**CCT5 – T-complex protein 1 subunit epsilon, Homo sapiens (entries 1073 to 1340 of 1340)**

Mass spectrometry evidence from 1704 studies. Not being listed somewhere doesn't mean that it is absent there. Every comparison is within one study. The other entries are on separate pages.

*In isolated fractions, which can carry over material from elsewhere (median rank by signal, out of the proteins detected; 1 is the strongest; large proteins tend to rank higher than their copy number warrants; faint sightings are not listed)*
MDA-MB-231 cells, extracellular vesicles — rank 220 of 1900 (5 studies, 130 to 570)
MDA-MB-231 cells, cytosol — rank 330 of 4200 (1 study)
HEK293T cells, extracellular vesicles — rank 250 of 2300 (4 studies, 200 to 270)
HEK293 cells, extracellular vesicles — rank 140 of 770 (1 study)
HNSCC cell lines, culture medium — rank 280 of 3000 (1 study)
glioblastoma cells, mitochondria-associated membranes — rank 450 of 7500 (1 study)
virions (Zaire ebolavirus with Homo sapiens) — rank 300 of 3300 (1 study)
endothelial cells, extracellular vesicles — rank 170 of 1100 (1 study)
HCT116 cells, nucleus — rank 290 of 3100 (4 studies, 98 to 790)
engineered vascular tissue, soluble extract — rank 480 of 8100 (1 study)
PNT2 cells, membranes — rank 300 of 3000 (1 study)
U2OS cells, microtubule-enriched residue — rank 290 of 2800 (1 study)
U2OS cells, mitochondrial membranes — rank 320 of 3600 (1 study)
subventricular zone, extracellular matrix — rank 140 of 700 (1 study)
HEK293F cells, microsomes — rank 320 of 3500 (1 study)
foreskin fibroblasts, cytoplasm — rank 420 of 5900 (1 study)
U2OS cells, nucleus — rank 300 of 3100 (1 study)
spinal microtissues, culture medium — rank 160 of 830 (1 study)
Caco-2 cells, extracellular vesicles — rank 230 of 1700 (1 study)
KU812 cells, RNA-binding proteome — rank 210 of 1400 (1 study)
HEK293 cells, nucleoplasm — rank 350 of 3700 (2 studies, 340 to 350)
rhabdomyosarcoma cells, membranes — rank 380 of 4500 (1 study)
endometrial tumor, extracellular vesicles — rank 170 of 900 (1 study)
COLO 205 cells, culture medium — rank 270 of 2200 (1 study)
HT-29 cells, culture medium — rank 270 of 2200 (1 study)
16HBE14o- cells, microvesicles (Homo sapiens with Mycobacteroides abscessus) — rank 400 of 4500 (1 study)
HCT116 cells, mitochondria — rank 310 of 2700 (1 study)
ASC52telo cells, extracellular vesicles — rank 360 of 3700 (1 study)
dental pulp stem cells, culture medium — rank 280 of 2300 (1 study)
MDA-MB-231 cells, exosomes — rank 140 of 530 (1 study)
JEG-3 cells, extracellular vesicles — rank 240 of 1600 (1 study)
L363 cells, cell surface — rank 330 of 3000 (1 study)
Kelly cells, plasma membrane — rank 350 of 3400 (1 study)
C91/PL cells, virions (Homo sapiens with Human T-lymphotropic virus 1) — rank 280 of 2100 (1 study)
NLF cells, plasma membrane — rank 410 of 4300 (1 study)
AMO-1 cells, cell surface — rank 320 of 2600 (3 studies, 270 to 430)
hemodialysis filter membrane eluate, eluate — rank 200 of 1000 (1 study)
SK-BR-3 cells, membranes — rank 310 of 2500 (1 study)
Huh7 cells, nucleus — rank 410 of 4200 (1 study)
CD8+ T cells, extracellular vesicles — rank 150 of 580 (1 study)
pancreatic cancer stem cells, culture medium — rank 240 of 1400 (1 study)
SK-N-BE(2)-C cells, plasma membrane — rank 450 of 4900 (1 study)
angular gyrus, sarkosyl-insoluble fraction — rank 560 of 7500 (1 study)
PC-3 cells, extracellular vesicles — rank 310 of 2300 (2 studies, 280 to 340)
HepG2 cells, culture medium — rank 220 of 1100 (1 study)
blood, depleted of abundant proteins — rank 170 of 710 (1 study)
cardiac progenitor cells, extracellular vesicles — rank 200 of 960 (2 studies, 170 to 230)
HEK293 cells, mitochondria — rank 370 of 3100 (6 studies, 110 to 1900)
RPE1 cells, DNA-protein cross-links — rank 310 of 2200 (1 study)
breast cancer bone metastatic cells, Dact1 condensates — rank 220 of 1100 (1 study)
nasal epithelial cells, mucus — rank 420 of 4000 (1 study)
myotubes, culture medium — rank 340 of 2500 (1 study)
LS1034 cells, culture medium — rank 510 of 5700 (1 study)
bronchial epithelial cells, mucus — rank 430 of 4000 (1 study)
platelets, secretome — rank 300 of 1900 (1 study)
neuroblastoma tumoroids, culture medium — rank 240 of 1200 (1 study)
A431 cells, culture medium — rank 230 of 1100 (1 study)
SH-SY5Y cells, plasma membrane — rank 470 of 4600 (1 study)
SU-DHL-5 cells, chromatin — rank 410 of 3400 (1 study)
cerebral organoids, extracellular vesicles — rank 250 of 1300 (1 study)
liver, microsomes — rank 440 of 3800 (1 study)
white matter, extracellular vesicles — rank 420 of 3500 (1 study)
BEAS-2B cells, nucleus — rank 430 of 3600 (1 study)
retina, lysis buffer extract — rank 480 of 4400 (1 study)
retina, RIPA buffer extract — rank 480 of 4600 (1 study)
regulatory T cells, extracellular vesicles — rank 210 of 840 (1 study)
HEK293 cells, polysome fractions 11-20 — rank 350 of 2300 (1 study)
16HBE14o- cells, extracellular vesicles — rank 210 of 830 (1 study)
SH-SY5Y cells, extracellular neuromelanin-like granules — rank 330 of 1900 (1 study)
umbilical vein endothelial cells, mitochondria (Homo sapiens with Acinetobacter baumannii) — rank 380 of 2600 (1 study)
breast cancer cell lines, culture medium — rank 290 of 1500 (1 study)
3D bone model, culture medium — rank 370 of 2300 (1 study)
breast adipose tissue, extracellular vesicles — rank 370 of 2300 (1 study)
brain, sarkosyl-insoluble fraction — rank 400 of 2500 (1 study)
SW480 cells, culture medium — rank 480 of 3700 (2 studies, 220 to 740)
keratinocytes, culture medium — rank 320 of 1600 (1 study)
Caco-2 cells, culture medium — rank 360 of 2100 (2 studies, 350 to 370)
induced pluripotent stem cells, culture medium — rank 320 of 1600 (1 study)
HEK293F cells, sucrose cushion pellet — rank 360 of 2000 (1 study)
brain microvessels, microvessels — rank 320 of 1600 (1 study)
neutrophils, cytosol — rank 320 of 1500 (1 study)
HEK293T cells, lysosomes — rank 430 of 2700 (1 study)
bronchoalveolar lavage fluid, depleted of abundant proteins — rank 340 of 1700 (1 study)
umbilical vein endothelial cells, mitochondria — rank 450 of 2900 (1 study)
NCCIT cells, membranes — rank 500 of 3400 (1 study)
SHEP21N cells, membranes — rank 490 of 3200 (1 study)
AC16 cells, extracellular vesicles — rank 390 of 2000 (1 study)
HEK293 cells, polysome fractions 9-10 — rank 470 of 2900 (1 study)
HaCaT cells, culture medium — rank 290 of 1100 (1 study)
A549 cells, culture medium — rank 470 of 2900 (2 studies, 250 to 680)
1411H cells, culture medium — rank 280 of 990 (1 study)
metastatic melanoma tissue, extracellular vesicles — rank 690 of 6000 (1 study)
HL-60 cells, SMA-resistant membranes — rank 330 of 1400 (1 study)
SH-SY5Y cells, mitochondria — rank 500 of 3000 (1 study)
THP-1 cells, culture medium — rank 410 of 2000 (1 study)
EBV B lymphoblastoid cells, cell surface — rank 490 of 2700 (1 study)
BV-173 cells, cell surface — rank 470 of 2500 (1 study)
THP-1 macrophages, culture medium — rank 330 of 1200 (1 study)
circulating angiogenic cells, culture medium — rank 310 of 1100 (1 study)
SUP-B15 cells, cell surface — rank 470 of 2300 (1 study)
MCF10A cells, extracellular vesicles — rank 380 of 1500 (2 studies, 300 to 460)
plasma cells, cell surface — rank 580 of 3500 (1 study)
fibroblasts, culture medium — rank 360 of 1300 (1 study)
RS4;11 cells, cell surface — rank 510 of 2600 (1 study)
KBM-7 cells, chromatin — rank 570 of 3200 (1 study)
WI-26 fibroblasts, culture medium — rank 440 of 2000 (1 study)
MIA PaCa-2 cells, soluble fraction — rank 450 of 2000 (1 study)
MM.1S cells, cell surface — rank 540 of 2900 (1 study)
HEK293F cells, nucleus — rank 730 of 5100 (1 study)
RPMI 8226 cells, cell surface — rank 550 of 2900 (2 studies, 510 to 590)
skin, cellular extract — rank 390 of 1500 (1 study)
ARH-77 cells, cell surface — rank 520 of 2500 (1 study)
TOM-1 cells, cell surface — rank 510 of 2300 (1 study)
aorta, anion exchange late peak — rank 430 of 1700 (1 study)
HL-60 cells, nucleus — rank 390 of 1300 (1 study)
HF-TERT fibroblasts, cell surface (Homo sapiens with human cytomegalovirus) — rank 440 of 1700 (1 study)
HEK293T cells, mitochondria — rank 570 of 2800 (1 study)
retinal pigment epithelium, mitochondria-enriched fraction — rank 720 of 4100 (1 study)
SK-N-AS cells, plasma membrane — rank 740 of 4400 (1 study)
stem cells from human exfoliated deciduous teeth, culture medium — rank 520 of 2100 (1 study)
SEM cells, cell surface — rank 560 of 2400 (1 study)
aorta, whole extract — rank 510 of 2000 (1 study)
Man-13 embryonic stem cells, culture medium — rank 560 of 2300 (1 study)
fibroblasts, mitochondria-enriched membranes — rank 650 of 3100 (1 study)
OMM2.5 cells, extracellular vesicles — rank 480 of 1600 (1 study)
liver, low-speed pellet — rank 720 of 3600 (1 study)
blood plasma, extracellular vesicles — rank 620 of 2700 (2 studies, 440 to 800)
neuroblastoma xenograft, plasma membrane — rank 790 of 4300 (1 study)
urine, extracellular vesicles — rank 500 of 1700 (1 study)
NCI-H358 tumoroids, extracellular matrix extract — rank 610 of 2500 (1 study)
REH cells, cell surface — rank 590 of 2300 (1 study)
lung, soluble fraction — rank 590 of 2300 (1 study)
DOK cells, migrasomes — rank 590 of 2300 (1 study)
KOPN-8 cells, cell surface — rank 580 of 2100 (1 study)
hippocampus, RIPA buffer extract — rank 810 of 4200 (1 study)
ascites, extracellular vesicles — rank 640 of 2400 (2 studies, 430 to 850)
mesenchymal stromal cells, extracellular vesicles — rank 620 of 2200 (1 study)
K562 cells, mitochondria insoluble fraction — rank 700 of 2700 (1 study)
HEK293 cells, chromatin — rank 910 of 4500 (1 study)
BEL-1 cells, cell surface — rank 660 of 2300 (1 study)
SH-SY5Y cells, cell surface — rank 670 of 2300 (1 study)
hippocampus, lysis buffer extract — rank 920 of 4300 (1 study)
HEK293 cells, Sarkosyl-soluble fraction — rank 840 of 3300 (1 study)
A549 cells, early endosomes (Homo sapiens with Influenza A virus) — rank 1300 of 7400 (1 study)
induced pluripotent stem cells, mitochondria-enriched membranes — rank 900 of 3300 (1 study)
K562 cells, mitochondria — rank 880 of 3100 (1 study)
colorectal cancer organoids, culture medium — rank 960 of 3700 (1 study)
A549 cells, late endosomes (Homo sapiens with Influenza A virus) — rank 1400 of 7200 (1 study)
H1299 cells, nuclear inclusions — rank 990 of 3300 (1 study)
brain white matter, myelin — rank 1200 of 4600 (1 study)
foreskin fibroblasts, nucleus — rank 1200 of 4500 (1 study)

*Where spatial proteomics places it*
cytosol — NCI-H1975 cells, NCI-H2009 cells, NCI-H727 cells, HFFF2 cells, U2OS cells, THP-1 cells, iNeurons
cytoplasm — MRC-5 cells, fibroblasts

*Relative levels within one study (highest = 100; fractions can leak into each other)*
liver sinusoidal endothelial cells 100, hepatic stellate cells 63, Kupffer cells 62, hepatocytes 39
HEL92.1.7 cells 100, SIG-M5 cells 94, SD-1 cells 89, ME-1 cells 85, down to ML-2 cells 35
PNT2 cells membranes 100, SK-BR-3 cells membranes 89, Caco-2 cells membranes 37
fractions of trophectoderm stem cells: whole 100, extracellular vesicles 91, nanovesicles 6
Jurkat cells 100, HEK293T cells 70, CAL-33 cells 62, SK-N-AS cells 41
HLE cells 100, HLF cells 97, HuH-1 cells 96, Hep3B cells 89, down to SNU-387 cells 49
NCI-H2030 cells 100, K562 cells 89, SK-MEL-147 cells 86, Jurkat cells 86, down to MCF7 cells 48
Panc 10.05 cells 100, PANC-1 cells 75, HPAC cells 71, SW1990 cells 64, down to MIA PaCa-2 cells 56
HLE cells 100, HLF cells 97, HuH-1 cells 96, Hep3B cells 89, down to SNU-387 cells 48
PANC-1 cells 100, PANC-1 and stellate cell co-culture 73, pancreatic stellate cells 18
PANC-1 cells 100, PANC-1 and stellate cell co-culture 90, pancreatic stellate cells 35
ES-2 cells 100, IGROV1 cells 78, JHOC-5 cells 76, OVSAHO cells 75, down to A2780 cells 44
fractions of neural stem cells: whole 100, cytosol 100, nucleus 48
fractions of HEK293T cells: microsomes 100, whole 59, REEP5-positive ER membrane vesicles 32
fractions of HEK293T cells: microsomes 100, whole 61, SEC61b-positive ER membrane vesicles 48
fractions of aorta: anion exchange late peak 100, whole extract 76, heparin cation exchange peak 40
fractions of MDA-MB-231 cells: small extracellular vesicles 100, large extracellular vesicles 71, blebbisomes 53, motile vesicles 44

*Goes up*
human 22Rv1 prostate cancer cells; PeS-9 (4 µM, 48 h) vs DMSO vehicle: 1.5-fold (n=3)
primary B cells isolated from human peripheral blood and cultured; EBV infection (2 days) vs uninfected: 1.4-fold (n=3)
primary B cells isolated from human peripheral blood and cultured; EBV infection (4 days) vs uninfected: 1.4-fold (n=3)
primary B cells isolated from human peripheral blood and cultured; EBV infection (7 days) vs uninfected: 1.3-fold (n=3)
human Calu-3 cells; SARS-CoV-2 infection (24 h) vs mock: 2-fold (n=3)
human cerebral organoids derived from stem cells; day 70 vs day 0 of differentiation: 1.4-fold (n=4)
human cerebral organoids derived from stem cells; day 120 vs day 0 of differentiation: 1.4-fold (n=4)
10-week cortical organoids differentiated from human induced pluripotent stem cells vs human induced pluripotent stem cells (UCLiOO017-A-1 line); cortical organoids (IDMA medium) vs undifferentiated iPSCs: 1.6-fold (n=3)
culture medium of human HaCaT keratinocytes; V8 protease (24 h) vs vehicle control: 3.4-fold (n=5)
hepatic progenitor cells (day 9 of differentiation) derived from human embryonic stem cells; HNF4A DNA-binding domain deletion vs wild type, at day 9: 2.7-fold (n=4)
hepatic progenitor cells (day 9 of differentiation) derived from human embryonic stem cells; HNF4A SUMO consensus motif mutant (K365R, D367A) vs wild type, at day 9: 2.3-fold (n=4)
immature hepatocytes (day 16 of differentiation) derived from human embryonic stem cells; HNF4A DNA-binding domain deletion vs wild type, at day 16: 2.4-fold (n=4)
human ChiPS4 induced pluripotent stem cells; ML792 (400 nM, 24 h) vs DMSO vehicle: 4.9-fold (n=4)
human ChiPS4 induced pluripotent stem cells; ML792 (400 nM, 48 h) vs DMSO vehicle: 5.4-fold (n=4)
infrarenal abdominal aorta tissue from human adults; aneurysm tissue without thrombus vs control aorta: 1.7-fold (n=5)
small extracellular vesicles from the supernatant of human iPSC-derived astrocytes; JC polyomavirus infection (day 28) vs mock infection: 1.7-fold (n=4)
human K029A melanoma cells; chronic BRAF-inhibitor resistant vs parental, both DMSO-treated: 1.7-fold (n=3)
lysosomes isolated by Lyso-IP from human K562 CRISPRi cells (total lysosomal extract); ATP6V1E1 knockdown vs non-targeting control: 1.6-fold (n=3)
formalin-fixed paraffin-embedded kidney explant tissue from humans; diabetic kidney disease vs non-diseased kidney: 1.6-fold (n=5)
extracellular vesicles secreted by human MOLM-14 acute myeloid leukemia cells; 100 nM crenolanib vs DMSO control: 1.4-fold (n=3)
extracellular vesicles secreted by human MOLM-14 acute myeloid leukemia cells; 10 nM crenolanib plus 50 nM HPI-1 vs DMSO control: 1.4-fold (n=3)
primary human myotubes differentiated in culture from skeletal muscle myoblasts in serum-free medium; day 10 vs day 1 of differentiation, with IGF1: 1.5-fold (n=4)
single human PC3 prostate cancer cells; cisplatin-induced drug-resistant cells vs parental: 3.8-fold (n=72)
human induced pluripotent stem cell-derived retinal pigment epithelium monolayers; 48 h after enzymatic dissociation vs undissociated monolayer: 1.4-fold (n=3)
skin biopsies of human volunteers and psoriasis patients; psoriatic lesional skin vs healthy skin: 2-fold (n=5)
full-thickness skin biopsies from leg wounds of healthy older adults; 7 days after wounding vs 1 day after wounding: 1.4-fold (n=14)

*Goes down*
human bone marrow reticulocytes vs human circulating reticulocytes isolated from peripheral blood; bone marrow (immature) reticulocytes vs circulating reticulocytes: 2-fold (n=4)
human neocortex-derived neuroepithelial stem cell cultures; 30 days of differentiation vs undifferentiated stem cells: 1.6-fold (n=3)
human neocortex-derived neuroepithelial stem cell cultures; 60 days of differentiation vs undifferentiated stem cells: 1.7-fold (n=3)
human neocortex-derived neuroepithelial stem cell cultures; 90 days of differentiation vs undifferentiated stem cells: 1.7-fold (n=3)
human neocortex-derived neuroepithelial stem cell cultures; 120 days of differentiation vs undifferentiated stem cells: 2.3-fold (n=2)
conditioned medium of human DiFi colorectal cancer cells; 3D bioreactor vs 2D plate culture, exomeres: 2.6-fold (n=3)
conditioned medium of human DiFi colorectal cancer cells; 3D bioreactor vs 2D plate culture, supermeres: 12-fold (n=3)
human HEK293 cells; MRPS27 knockout vs wild type: 1.8-fold (n=4)
human HEK293 cells; MRPS31 knockout vs wild type: 1.8-fold (n=4)
human HEK293T cells; cPDS vs untreated: 1.7-fold (n=5)
human induced pluripotent stem cells undergoing hepatogenic differentiation; day 12 of HC3X differentiation vs day 0 undifferentiated: 2.2-fold (n=4)
human induced pluripotent stem cells undergoing hepatogenic differentiation; day 20 of HC3X differentiation vs day 0 undifferentiated: 2.6-fold (n=4)
induced hepatocytes differentiated from human iPSCs in culture vs human induced pluripotent stem cells; induced hepatocytes vs iPSCs, both control: 2.1-fold (n=5)
human induced pluripotent stem cells differentiated into keratinocytes in culture; day 17 of differentiation vs day 0: 1.6-fold (n=5)
human KOLF2.1J iPSCs differentiated into neurons in culture; day 7 of neuronal differentiation vs undifferentiated iPSCs: 1.5-fold (n=5)
human Ff-I01 iPSCs differentiated into hepatocyte-like cells in 2D culture; day 7 of differentiation vs day 0 iPSCs: 1.7-fold (n=3)
human Ff-I01 iPSCs differentiated into hepatocyte-like cells in 2D culture; day 9 of differentiation vs day 0 iPSCs: 1.6-fold (n=3)
human Ff-I01 iPSCs differentiated into hepatocyte-like cells in 2D culture; day 11 of differentiation vs day 0 iPSCs: 2-fold (n=3)
human Ff-I01 iPSCs differentiated into hepatocyte-like cells in 2D culture; day 13 of differentiation vs day 0 iPSCs: 2.8-fold (n=3); this study has 2 more such comparisons
human MDA-MB-231 breast cancer cells; palbociclib (7 days) vs DMSO, in serum-containing medium: 1.4-fold (n=2)
WHO grade I meningioma tumour tissue from patients; formalin-fixed paraffin-embedded vs fresh frozen preservation: 1.6-fold (n=8)
human PANC-1 pancreatic carcinoma cells; vvDD-IL2 vaccinia virus infection vs mock: 1.6-fold (n=4)
human ReNcell neural stem cells differentiated into neurons; day 3 vs day 0 of neuronal induction, 2D culture: 1.5-fold (n=2)
human ReNcell neural stem cells differentiated into neurons; day 8 vs day 0 of neuronal induction, 2D culture: 1.5-fold (n=2)
human ReNcell neural stem cells differentiated into neurons; day 18 vs day 0 of neuronal induction, 2D culture: 1.6-fold (n=2)
human SH-SY5Y neuroblastoma cells; differentiated vs undifferentiated, wild type: 1.6-fold (n=3)
human SH-SY5Y neuroblastoma cells; retinoic acid in 10% FBS for 6 days vs undifferentiated: 1.6-fold (n=3)
human SW620 colorectal cancer cells; oxaliplatin vs untreated, both with scramble siRNA: 1.6-fold (n=3)
human SW620 colorectal cancer cells; oxaliplatin vs untreated, both with OGT knockdown: 1.9-fold (n=3)
human WaGa Merkel cell carcinoma cells; TA shRNA knockdown vs no knockdown, both with doxycycline for 9 days: 1.5-fold (n=3)
human WaGa Merkel cell carcinoma cells; TA shRNA knockdown vs wild type (10 days): 1.6-fold (n=3)

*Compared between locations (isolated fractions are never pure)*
Homo sapiens ascites; EV-rich SEC fraction vs bulk protein SEC fraction: 4.2-fold higher (n=12)
Homo sapiens cardiac progenitor cells extracellular vesicles; P1 subpopulation vs unfractionated bulk sEVs: 1.6-fold lower (n=4)
Homo sapiens CD4+ T cells; nucleus vs cytosol, resting cells: 3.6-fold lower (n=3)
Homo sapiens CD4+ T cells; membrane/organelle fraction vs cytosol, resting cells: 2.4-fold lower (n=3)
Homo sapiens cultured cells; nucleus vs cytoplasm in mock-infected cells: 4-fold lower (n=4)
conditioned medium of human DiFi colorectal cancer cells; exomeres vs extracellular vesicle pellet, 3D culture: 3.6-fold lower (n=3)
conditioned medium of human DiFi colorectal cancer cells; supermeres vs extracellular vesicle pellet, 3D culture: 31-fold lower (n=3)
laser-capture microdissected formalin-fixed lung tissue from humans; fibroblastic foci vs IPF alveoli: 2-fold higher (n=12)
Homo sapiens foreskin fibroblasts; nuclear vs cytoplasmic fraction, mock-infected: 2.6-fold lower (n=3)
Homo sapiens HEK293F cells; nuclear fraction vs cytoplasmic fraction: 7.6-fold lower (n=4)
human HEK293T cells expressing cleavable epitope-tagged REEP5; microsomes vs cell lysate: 1.6-fold higher (n=3)
human HEK293T cells expressing cleavable epitope-tagged SEC61b; microsomes vs cell lysate: 1.5-fold higher (n=3)
Homo sapiens; hepatic stellate cells vs hepatocytes: 1.7-fold higher (n=3)
Homo sapiens; Huh-7 Lunet hepatoma cells vs HEK293 cells: 1.9-fold lower (n=4)
Homo sapiens; liver sinusoidal endothelial cells vs hepatocytes: 2.6-fold higher (n=3)
laser-microdissected formalin-fixed paraffin-embedded lung sections from people with idiopathic pulmonary fibrosis; blood vessels vs alveoli: 2.9-fold higher (n=3)
Homo sapiens; MCF-7 vs HEK293 cells: 2-fold lower (n=3)
extracellular vesicles from human MDA-MB-231 breast cancer cells; MoVes vs small EVs: 2.2-fold lower (n=3)
human neural stem cells; nucleus vs whole cell input: 2-fold lower (n=4)
human neural stem cells; nucleus vs cytosol: 2.1-fold lower (n=4)
Homo sapiens; hSYN1::dTomato+ neurons vs SOX2::EGFP+ progenitors at day 40: 1.4-fold higher (n=3)
Homo sapiens; hSYN1::dTomato+ neurons vs SOX2::EGFP+ progenitors at day 60: 1.3-fold higher (n=3)
Homo sapiens; PC3 vs 22RV1 cells, both vehicle controls in full medium: 2-fold higher (n=2)
human SW480 colorectal cancer cells; small extracellular vesicles vs cell lysate: 2.8-fold lower (n=3)
human SW480 colorectal cancer cells; large extracellular vesicles vs cell lysate: 2.6-fold lower (n=3)
human SW620 colorectal cancer cells; small extracellular vesicles vs cell lysate: 2.9-fold lower (n=3)
human SW620 colorectal cancer cells; large extracellular vesicles vs cell lysate: 1.8-fold lower (n=3)
Homo sapiens trophectoderm stem cells; extruded nanovesicles vs whole cell lysate: 18-fold lower (n=5)

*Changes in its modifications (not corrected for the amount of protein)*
K232 acetylation (P48643): human HAP1 cells; HDAC3 knockout with catalytically inactive HDAC3 vs wild type: 1.4-fold lower (n=3)
K232 acetylation (P48643): human JJN3 multiple myeloma cells; KANSL2 knockout vs wild type: 1.9-fold higher (n=4)
K265 acetylation (P48643): human HAP1 cells; HDAC3 knockout with catalytically inactive HDAC3 vs wild type: 1.3-fold lower (n=3)
K275 ubiquitination (GlyGly-Lys) (P48643): human A549-ACE2 cells; SARS-CoV-2 infection (24 h) vs mock: 2.3-fold lower (n=4)
K35 acetylation (P48643): human HAP1 cells; HDAC3 knockout with catalytically inactive HDAC3 vs wild type: 1.5-fold lower (n=3)
K378 ubiquitination (GlyGly-Lys) (P48643): human A549-ACE2 cells; SARS-CoV-2 infection (24 h) vs mock: 1.6-fold higher (n=4)
K502 acetylation (P48643): human HAP1 cells; HDAC3 knockout with catalytically inactive HDAC3 vs wild type: 1.4-fold lower (n=3)
S26 phosphorylation (P48643): human PANC-1 pancreatic carcinoma cells; vvDD-IL2 vaccinia virus infection vs mock: 1.5-fold lower (n=4)
S3 phosphorylation (P48643): human PANC-1 pancreatic carcinoma cells; vvDD-IL2 vaccinia virus infection vs mock: 2.7-fold higher (n=4)
S3 phosphorylation (P48643): human retinal pigment epithelial cells; okadaic acid vs untreated: 2.8-fold higher (n=3)
Y274 phosphotyrosine (P48643): human TMD8 lymphoma cells expressing BTK; BTK L528W vs wild-type BTK, both DMSO-treated: 1.5-fold higher (n=2)
Y274 phosphotyrosine (P48643): human TMD8 lymphoma cells expressing BTK; pirtobrutinib vs DMSO in wild-type BTK cells: 1.9-fold higher (n=2)
Y274 phosphotyrosine (P48643): human TMD8 lymphoma cells expressing BTK; pirtobrutinib vs DMSO in BTK L528W cells: 1.6-fold higher (n=3)